Hydroxyethylthiazole kinase (thiM), Acinetobacter baumannii

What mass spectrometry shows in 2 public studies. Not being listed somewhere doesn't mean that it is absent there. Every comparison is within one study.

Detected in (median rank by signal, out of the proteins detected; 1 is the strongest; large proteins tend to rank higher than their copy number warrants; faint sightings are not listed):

- cultured cells [no. 1400 of 2300 (1 study)]

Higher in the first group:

- whole-cell lysates of Acinetobacter baumannii AB5075 grown in LB | surA skp degP triple knockout vs wild type | 1.8x (n=3)

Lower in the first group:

- Acinetobacter baumannii ATCC 19606 cells | xanthocillin X-resistant mutants vs wild type | 2x (n=4)